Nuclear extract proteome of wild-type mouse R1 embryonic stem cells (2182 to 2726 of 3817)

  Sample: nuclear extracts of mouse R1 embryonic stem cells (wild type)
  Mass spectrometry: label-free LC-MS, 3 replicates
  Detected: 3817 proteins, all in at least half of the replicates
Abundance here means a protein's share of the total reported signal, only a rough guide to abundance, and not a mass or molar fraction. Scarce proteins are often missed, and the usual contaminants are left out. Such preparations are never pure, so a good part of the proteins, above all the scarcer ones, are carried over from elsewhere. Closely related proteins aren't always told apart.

2182. Ankrd17; 35 ppm
2183. Tars2; 35 ppm
2184. Wdr45b; 35 ppm
2185. Mnt; 34 ppm
2186. Dnajb6; 34 ppm
2187. Impdh2; 34 ppm
2188. Ncoa6; 34 ppm
2189. Ube2a; 34 ppm
2190. Tmem201; 34 ppm
2191. Brca2; 34 ppm
2192. Exoc7; 34 ppm
2193. Rbmx2; 34 ppm
2194. Hspg2; 34 ppm
2195. Ubxn1; 34 ppm
2196. Pgs1; 34 ppm
2197. Slc12a7; 34 ppm
2198. Bcat2; 34 ppm
2199. Mrps26; 34 ppm
2200. Pum1; 34 ppm
2201. Qdpr; 34 ppm
2202. Nol7; 34 ppm
2203. Lpcat1; 34 ppm
2204. Ufd1; 34 ppm
2205. Psat1; 34 ppm
2206. Mrpl1; 34 ppm
2207. Utp11; 34 ppm
2208. Tubgcp4; 34 ppm
2209. Tle3; 34 ppm
2210. Ubqln1; 34 ppm
2211. Zfp384; 34 ppm
2212. Zfp64; 34 ppm
2213. Rab11fip5; 33 ppm
2214. Hcfc2; 33 ppm
2215. Taf11; 33 ppm
2216. Larp1; 33 ppm
2217. Atp6v1a; 33 ppm
2218. Ergic1; 33 ppm
2219. Pabpc4; 33 ppm
2220. Med4; 33 ppm
2221. Asph; 33 ppm
2222. Nsdhl; 33 ppm
2223. Txnip; 33 ppm
2224. Ino80e; 33 ppm
2225. Mrpl38; 33 ppm
2226. Nsd3; 32 ppm
2227. Mtif2; 32 ppm
2228. Rer1; 32 ppm
2229. Ap3d1; 32 ppm
2230. Nectin2; 32 ppm
2231. Sec63; 32 ppm
2232. Riox1; 32 ppm
2233. Tonsl; 32 ppm
2234. Sugt1; 32 ppm
2235. Dstn; 32 ppm
2236. Dock6; 32 ppm
2237. Psma4; 32 ppm
2238. Ermp1; 32 ppm
2239. Agk; 32 ppm
2240. Resf1; 32 ppm
2241. Traip; 32 ppm
2242. Ago2; 32 ppm
2243. Bcl2l13; 32 ppm
2244. Enox1; 32 ppm
2245. Engase; 32 ppm
2246. Map1lc3b; 32 ppm
2247. Kdm1b; 32 ppm
2248. Ercc4; 32 ppm
2249. Tpp2; 32 ppm
2250. Ice2; 32 ppm
2251. Cks1b; 32 ppm
2252. Vps29; 32 ppm
2253. Bap1; 32 ppm
2254. Gcat; 31 ppm
2255. Gli2; 31 ppm
2256. Ap3m1; 31 ppm
2257. Metap2; 31 ppm
2258. Rbm33; 31 ppm
2259. Cyb5r1; 31 ppm
2260. Cfdp1; 31 ppm
2261. Med15; 31 ppm
2262. Ap3b1; 31 ppm
2263. Spcs2; 31 ppm
2264. L3mbtl3; 31 ppm
2265. Add1; 31 ppm
2266. Afg2a; 31 ppm
2267. Cds2; 31 ppm
2268. Uggt1; 31 ppm
2269. Rpl22l1; 31 ppm
2270. Mrpl50; 31 ppm
2271. Gspt1/Gspt2; 31 ppm
2272. Bcat1; 31 ppm
2273. Psma3; 31 ppm
2274. Hars1; 31 ppm
2275. Etv6; 31 ppm
2276. Sbds; 31 ppm
2277. Ttc39b; 31 ppm
2278. Kdm5c; 31 ppm
2279. Ngdn; 31 ppm
2280. Mbd4; 31 ppm
2281. Bub1; 31 ppm
2282. Eif3h; 31 ppm
2283. Trmt112; 31 ppm
2284. Shoc2; 31 ppm
2285. Grk2; 31 ppm
2286. Mix23; 31 ppm
2287. Aimp1; 30 ppm
2288. Ankle2; 30 ppm
2289. Degs1; 30 ppm
2290. Zbtb14; 30 ppm
2291. Mms22l; 30 ppm
2292. Psmc6; 30 ppm
2293. Cux1; 30 ppm
2294. Ndufab1; 30 ppm
2295. Acsl4; 30 ppm
2296. Gsk3b; 30 ppm
2297. Bccip; 30 ppm
2298. Spcs1; 30 ppm
2299. Rbm4; 30 ppm
2300. Cetn2; 30 ppm
2301. Sfxn1; 30 ppm
2302. Fbxl19; 30 ppm
2303. Srp19; 30 ppm
2304. Zfp987; 30 ppm
2305. Cers2; 30 ppm
2306. Armc10; 30 ppm
2307. Vps36; 30 ppm
2308. Sbno1; 30 ppm
2309. Ncam1; 30 ppm
2310. Nsfl1c; 30 ppm
2311. Arcn1; 30 ppm
2312. Golm1; 30 ppm
2313. Mtco1; 30 ppm
2314. Zbtb43; 30 ppm
2315. Rmi1; 30 ppm
2316. Pdlim5; 30 ppm
2317. Ciz1; 30 ppm
2318. Ppip5k2; 29 ppm
2319. Trps1; 29 ppm
2320. Zswim3; 29 ppm
2321. Dcun1d5; 29 ppm
2322. Pdcd10; 29 ppm
2323. Pebp1; 29 ppm
2324. Plekha7; 29 ppm
2325. Smarcd3; 29 ppm
2326. Thap11; 29 ppm
2327. Ndufs8; 29 ppm
2328. Eif3m; 29 ppm
2329. Tanc1; 29 ppm
2330. Kat2a; 29 ppm
2331. Pld3; 29 ppm
2332. Arl6ip5; 29 ppm
2333. Kank2; 29 ppm
2334. Ccdc25; 29 ppm
2335. Cox7a2; 29 ppm
2336. Med8; 29 ppm
2337. Nde1; 29 ppm
2338. D8Ertd738e; 29 ppm
2339. Ing2; 29 ppm
2340. Dhrs7b; 29 ppm
2341. Aff1; 29 ppm
2342. Get3; 29 ppm
2343. Wrap53; 29 ppm
2344. Mrpl43; 29 ppm
2345. Zcchc10; 29 ppm
2346. Nob1; 29 ppm
2347. Tmem41b; 29 ppm
2348. Edf1; 28 ppm
2349. Mcam; 28 ppm
2350. Arpp19; 28 ppm
2351. Cdk8; 28 ppm
2352. Psmd13; 28 ppm
2353. Sh3gl1; 28 ppm
2354. Arpc3; 28 ppm
2355. Psap; 28 ppm
2356. Ndufa12; 28 ppm
2357. Spag7; 28 ppm
2358. Mrps15; 28 ppm
2359. Snx3; 28 ppm
2360. Oas1a; 28 ppm
2361. Jund; 28 ppm
2362. Cpt1a; 28 ppm
2363. Capza1; 28 ppm
2364. Mrpl22; 28 ppm
2365. Prkcsh; 28 ppm
2366. Zfp280b; 28 ppm
2367. Ppp1r2; 28 ppm
2368. Spc25; 28 ppm
2369. Gtf2h5; 28 ppm
2370. Inip; 28 ppm
2371. Tmx2; 28 ppm
2372. Eif3g; 28 ppm
2373. Spc24; 28 ppm
2374. Fsaf1; 28 ppm
2375. Nfyb; 28 ppm
2376. Gpi; 28 ppm
2377. Tamm41; 28 ppm
2378. Pbx2; 27 ppm
2379. Psmb1; 27 ppm
2380. Uqcrh; 27 ppm
2381. Ube2e1; 27 ppm
2382. Pclaf; 27 ppm
2383. Med19; 27 ppm
2384. Mrpl41; 27 ppm
2385. Smad1/Smad5; 27 ppm
2386. Wasf2; 27 ppm
2387. Six4; 27 ppm
2388. Mrpl58; 27 ppm
2389. Mrpl44; 27 ppm
2390. Adgre5; 27 ppm
2391. Cc2d1b; 27 ppm
2392. Scaf1; 27 ppm
2393. Fdxr; 27 ppm
2394. Arpc5l; 27 ppm
2395. Hibadh; 27 ppm
2396. Usp10; 27 ppm
2397. Gabpb1; 27 ppm
2398. Yars2; 27 ppm
2399. Crip2; 27 ppm
2400. Hmbox1; 27 ppm
2401. Cops2; 27 ppm
2402. Znf423; 27 ppm
2403. Slc7a3; 27 ppm
2404. Mrpl28; 27 ppm
2405. Qrich1; 27 ppm
2406. Ppa1; 27 ppm
2407. Ubxn7; 27 ppm
2408. Psma7; 27 ppm
2409. Ccnl2; 27 ppm
2410. Lamc1; 27 ppm
2411. Gart; 26 ppm
2412. Eif4e; 26 ppm
2413. Faf2; 26 ppm
2414. Ndufa7; 26 ppm
2415. H1-0; 26 ppm
2416. Eaf1; 26 ppm
2417. Mrpl9; 26 ppm
2418. Med30; 26 ppm
2419. Mfsd10; 26 ppm
2420. Ppp1r21; 26 ppm
2421. Znf131; 26 ppm
2422. Supt4h1b/Supt4h1a; 26 ppm
2423. Prdm10; 26 ppm
2424. Marchf5; 26 ppm
2425. Mrpl53; 26 ppm
2426. Chmp2a; 26 ppm
2427. Yif1b; 26 ppm
2428. Ppp1r12c; 26 ppm
2429. Klf2; 26 ppm
2430. Hmg20b; 26 ppm
2431. Lin9; 26 ppm
2432. Zgpat; 26 ppm
2433. Poglut2; 26 ppm
2434. Elac2; 26 ppm
2435. Ap1b1; 26 ppm
2436. Polrmt; 26 ppm
2437. Fanca; 26 ppm
2438. Tbrg1; 26 ppm
2439. Cops6; 26 ppm
2440. Taldo1; 26 ppm
2441. Map6; 26 ppm
2442. Rars1; 26 ppm
2443. Zcchc9; 26 ppm
2444. Nhsl3; 26 ppm
2445. Tmod3; 26 ppm
2446. Noc3l; 26 ppm
2447. Adh5; 26 ppm
2448. Ahcyl1/Ahcyl2; 26 ppm
2449. Chek2; 26 ppm
2450. Fam76a; 26 ppm
2451. Dbt; 26 ppm
2452. Mpp7; 26 ppm
2453. Rps4l; 26 ppm
2454. Man2a1; 26 ppm
2455. Zic3; 25 ppm
2456. Tfdp1; 25 ppm
2457. Ndufb11; 25 ppm
2458. Rps19bp1; 25 ppm
2459. Psma1; 25 ppm
2460. Ddx56; 25 ppm
2461. Haspin; 25 ppm
2462. Prdx6; 25 ppm
2463. Zc3h15; 25 ppm
2464. Map2k7; 25 ppm
2465. Aldh3a2; 25 ppm
2466. Tmed10; 25 ppm
2467. Uqcr10; 25 ppm
2468. Gm35315; 25 ppm
2469. Jam2; 25 ppm
2470. Vat1; 25 ppm
2471. Snapc4; 25 ppm
2472. Fiz1; 25 ppm
2473. Zfp936; 25 ppm
2474. Supt20h; 25 ppm
2475. Rala; 25 ppm
2476. Adpgk; 25 ppm
2477. Hes1; 25 ppm
2478. Praf2; 25 ppm
2479. Srp14; 25 ppm
2480. Gtf2b; 25 ppm
2481. Spindoc; 25 ppm
2482. Suclg1; 25 ppm
2483. Add3; 25 ppm
2484. Psmd11; 25 ppm
2485. Zbtb17; 25 ppm
2486. Exoc8; 25 ppm
2487. Rab9a; 25 ppm
2488. Mrpl24; 24 ppm
2489. Satb2; 24 ppm
2490. Abcb10; 24 ppm
2491. Ctsl; 24 ppm
2492. Parg; 24 ppm
2493. Ythdf3; 24 ppm
2494. Pura; 24 ppm
2495. Mrpl17; 24 ppm
2496. Slc25a1; 24 ppm
2497. Rrp15; 24 ppm
2498. Tmem33; 24 ppm
2499. Acad8; 24 ppm
2500. Imp3; 24 ppm
2501. Golt1b; 24 ppm
2502. Cenpq; 24 ppm
2503. Fbxo15; 24 ppm
2504. Znf687; 24 ppm
2505. Nrm; 24 ppm
2506. Ano6; 24 ppm
2507. Ccdc86; 24 ppm
2508. Pym1; 24 ppm
2509. Atrip; 24 ppm
2510. Psme3; 24 ppm
2511. Ndufb9; 24 ppm
2512. Atp6v0d1; 24 ppm
2513. Bax; 24 ppm
2514. Mef2d; 24 ppm
2515. Hmces; 24 ppm
2516. Tpm4; 24 ppm
2517. Txndc12; 24 ppm
2518. Mrpl40; 23 ppm
2519. Mrpl3; 23 ppm
2520. Meaf6; 23 ppm
2521. Sufu; 23 ppm
2522. Txnrd1; 23 ppm
2523. Eif3k; 23 ppm
2524. Drap1; 23 ppm
2525. Mrpl16; 23 ppm
2526. Prdx2; 23 ppm
2527. Vezf1; 23 ppm
2528. Dcun1d1; 23 ppm
2529. Clic4; 23 ppm
2530. Ptpn2; 23 ppm
2531. Fnbp1l; 23 ppm
2532. Tbl2; 23 ppm
2533. Zfp979; 23 ppm
2534. Cask; 23 ppm
2535. Bcs1l; 23 ppm
2536. Babam2; 23 ppm
2537. Mrpl48; 23 ppm
2538. Echdc2; 23 ppm
2539. Brcc3; 23 ppm
2540. Lire1; 23 ppm
2541. Taok2; 23 ppm
2542. Trim35; 23 ppm
2543. Fads2; 23 ppm
2544. Znf622; 23 ppm
2545. Gatd1; 23 ppm
2546. Mccc2; 23 ppm
2547. Ska1; 23 ppm
2548. Decr1; 23 ppm
2549. Gsk3a; 23 ppm
2550. Taf5l; 23 ppm
2551. Phrf1; 23 ppm
2552. Emc2; 23 ppm
2553. Cab39; 23 ppm
2554. Lars1; 23 ppm
2555. Zc3hav1l; 23 ppm
2556. Tex30; 23 ppm
2557. Usf2; 23 ppm
2558. Anp32e; 22 ppm
2559. Trim27; 22 ppm
2560. Arl6ip1; 22 ppm
2561. Zfp600; 22 ppm
2562. Maip1; 22 ppm
2563. Tfap4; 22 ppm
2564. Pknox1; 22 ppm
2565. Piezo1; 22 ppm
2566. Slc29a1; 22 ppm
2567. Mfge8; 22 ppm
2568. Taf4b; 22 ppm
2569. Cat; 22 ppm
2570. Golga2; 22 ppm
2571. Jade1; 22 ppm
2572. Ska2; 22 ppm
2573. Pdhx; 22 ppm
2574. Tmx1; 22 ppm
2575. Vps26a; 22 ppm
2576. Psmc5; 22 ppm
2577. Pc; 22 ppm
2578. Tada2b; 22 ppm
2579. Ctc1; 22 ppm
2580. Prdm2; 22 ppm
2581. Mgmt; 22 ppm
2582. Dppa5a; 22 ppm
2583. Kgd4; 22 ppm
2584. Prodh; 22 ppm
2585. Med20; 22 ppm
2586. Gadd45gip1; 22 ppm
2587. Nipsnap2; 21 ppm
2588. Mier2; 21 ppm
2589. Lama1; 21 ppm
2590. Far1; 21 ppm
2591. Ndufa5; 21 ppm
2592. Nasp; 21 ppm
2593. Sap25; 21 ppm
2594. Mrps18b; 21 ppm
2595. Sacm1l; 21 ppm
2596. Tns3; 21 ppm
2597. Kbtbd8; 21 ppm
2598. Dmd; 21 ppm
2599. Lrrfip2; 21 ppm
2600. Gmeb2; 21 ppm
2601. Hbs1l; 21 ppm
2602. Cisd2; 21 ppm
2603. Nudc; 21 ppm
2604. Prpf18; 21 ppm
2605. Acadsb; 21 ppm
2606. Mme; 21 ppm
2607. Nol4l; 21 ppm
2608. Mcm9; 21 ppm
2609. Psmc3; 21 ppm
2610. Flii; 21 ppm
2611. Ndufs5; 21 ppm
2612. Vkorc1l1; 21 ppm
2613. Klf3; 21 ppm
2614. Sirt6; 21 ppm
2615. Rsl24d1; 21 ppm
2616. Mrpl14; 21 ppm
2617. Acsl1; 21 ppm
2618. Ppfibp1; 21 ppm
2619. Plxnb3; 21 ppm
2620. Pecam1; 21 ppm
2621. Psmd7; 21 ppm
2622. Dpf1; 21 ppm
2623. Rsbn1; 21 ppm
2624. Mrps11; 21 ppm
2625. Galnt2; 21 ppm
2626. Vcl; 21 ppm
2627. Msi2; 20 ppm
2628. Hexim1; 20 ppm
2629. Satb1; 20 ppm
2630. Gnpnat1; 20 ppm
2631. Nfu1; 20 ppm
2632. Psmd6; 20 ppm
2633. Ptcd2; 20 ppm
2634. Wdtc1; 20 ppm
2635. Ptprf; 20 ppm
2636. Sec62; 20 ppm
2637. Skt; 20 ppm
2638. Smap1; 20 ppm
2639. Esco2; 20 ppm
2640. Snf8; 20 ppm
2641. Acp6; 20 ppm
2642. Trmt10c; 20 ppm
2643. Ercc1; 20 ppm
2644. Sdf2; 20 ppm
2645. Med27; 20 ppm
2646. A430005L14Rik; 20 ppm
2647. Nfs1; 20 ppm
2648. Mtcl1; 20 ppm
2649. Gigyf2; 20 ppm
2650. Zscan26; 20 ppm
2651. Zswim1; 20 ppm
2652. Znf568; 20 ppm
2653. Mtarc2; 20 ppm
2654. Usp22; 20 ppm
2655. Exoc5; 20 ppm
2656. Slc35a4; 20 ppm
2657. Med29; 20 ppm
2658. Nabp2; 20 ppm
2659. Dock5; 20 ppm
2660. Hat1; 20 ppm
2661. Rpap3; 20 ppm
2662. RtcA; 20 ppm
2663. Psmc4; 20 ppm
2664. Bcl7b; 20 ppm
2665. Dtl; 20 ppm
2666. Ddx20; 20 ppm
2667. Mccc1; 20 ppm
2668. Slc27a4; 20 ppm
2669. Decr2; 19 ppm
2670. Dnaaf10; 19 ppm
2671. Ptp4a2; 19 ppm
2672. Ckmt1; 19 ppm
2673. Cenpe; 19 ppm
2674. Mtmr7; 19 ppm
2675. Psma5; 19 ppm
2676. Ak2; 19 ppm
2677. Ogg1; 19 ppm
2678. Stxbp3; 19 ppm
2679. Psmb4; 19 ppm
2680. Isg20l2; 19 ppm
2681. Haus6; 19 ppm
2682. Gtpbp1; 19 ppm
2683. Pigs; 19 ppm
2684. Ezh1; 19 ppm
2685. Ndufb4; 19 ppm
2686. Map4k5; 19 ppm
2687. Pole3; 19 ppm
2688. Opa1; 19 ppm
2689. Zbtb3; 19 ppm
2690. Med21; 19 ppm
2691. Lsm12; 19 ppm
2692. Zfp982; 19 ppm
2693. Cyp20a1; 19 ppm
2694. Q3U6N9 – UPF0488 protein C8orf33 homolog; 19 ppm
2695. Rlf; 19 ppm
2696. Gng5; 19 ppm
2697. Tm9sf2; 19 ppm
2698. Taf6l; 19 ppm
2699. Pagr1a; 19 ppm
2700. Zbtb7b; 19 ppm
2701. Hsd17b8; 19 ppm
2702. Fam83d; 19 ppm
2703. Arfgap2; 19 ppm
2704. Mrps24; 19 ppm
2705. Uqcc1; 19 ppm
2706. Eif4g2; 19 ppm
2707. Foxj3; 19 ppm
2708. Exoc6b; 19 ppm
2709. Ifitm2; 19 ppm
2710. Inpp5d; 19 ppm
2711. Gars1; 19 ppm
2712. Eps8; 19 ppm
2713. Stk38; 19 ppm
2714. Ndufc2; 19 ppm
2715. Slc39a7; 19 ppm
2716. Rpp14; 19 ppm
2717. Med28; 19 ppm
2718. Timm23; 19 ppm
2719. Gnpat; 19 ppm
2720. Zmat3; 18 ppm
2721. Kit; 18 ppm
2722. Cd151; 18 ppm
2723. Cwc25; 18 ppm
2724. Foxp1; 18 ppm
2725. Memo1; 18 ppm
2726. Kras; 18 ppm